== Rattus norvegicus RNA transcription, translation and transport factor protein (RGD1304704) [F7EMB2] ==

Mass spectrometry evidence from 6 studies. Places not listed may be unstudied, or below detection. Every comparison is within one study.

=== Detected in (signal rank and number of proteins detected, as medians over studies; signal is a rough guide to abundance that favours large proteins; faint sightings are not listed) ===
neurointermediate lobe of pituitary [#650 of 7800 (1 study)]
right atrium [#1200 of 5700 (1 study)]
left atrium [#1200 of 5600 (1 study)]
left ventricle [#1300 of 5400 (1 study)]
right ventricle [#1300 of 5300 (1 study)]
R28 cells [#1800 of 4200 (1 study)]
spermatids [#2100 of 4200 (1 study)]
spermatocytes [#2300 of 4300 (1 study)]
Sertoli cells [#2800 of 4400 (1 study)]

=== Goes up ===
membrane-enriched fraction of rat L6 myoblast cell line differentiated into myotubes; 3 days of differentiation vs undifferentiated myoblasts: 1.4x (n=3)

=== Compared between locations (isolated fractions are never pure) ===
Rattus norvegicus brain; synaptic vesicle fraction vs synaptosome fraction: 2.8x higher (n=3)